## Protein phosphatase 1 regulatory subunit (PPP1R3D), Sus scrofa

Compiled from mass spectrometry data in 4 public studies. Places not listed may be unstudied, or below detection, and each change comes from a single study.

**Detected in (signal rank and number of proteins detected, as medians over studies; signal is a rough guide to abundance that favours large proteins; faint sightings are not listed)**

lung	#2900 of 4600 (1 study)
right atrium	#3500 of 5200 (1 study)
lung	#3900 of 6100 (1 study)

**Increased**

6 months vs 0 months old, large-body Lijiang pigs [longissimus dorsi muscle of large-body Lijiang pigs]: 2-fold (n=3)
6 months vs 0 months old, small-body Lijiang pigs [longissimus dorsi muscle of small-body Lijiang pigs]: 2.8-fold (n=3)